**CIB1 Calcium and integrin binding 1 in Sus scrofa**

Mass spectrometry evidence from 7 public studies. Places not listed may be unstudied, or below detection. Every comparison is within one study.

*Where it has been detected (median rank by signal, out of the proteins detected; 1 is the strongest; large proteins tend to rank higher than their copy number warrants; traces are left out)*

• proximal colon | #960 of 3500 (1 study)
• stomach fundus | #900 of 2400 (1 study)
• jejunum | #1300 of 3500 (1 study)
• stomach pylorus | #1200 of 3000 (1 study)
• distal colon | #1400 of 3200 (1 study)
• anterior pituitary cells | #2500 of 6400 (1 study)
• ileum | #1900 of 3300 (1 study)
• pancreatic ductal organoids | #3300 of 8300 (1 study)
• pancreas | #4100 of 6900 (1 study)

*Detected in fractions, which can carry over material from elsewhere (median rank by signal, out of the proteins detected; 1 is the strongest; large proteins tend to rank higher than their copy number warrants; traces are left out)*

• seminal plasma, extracellular vesicles | #180 of 1700 (3 studies, 180 to 290)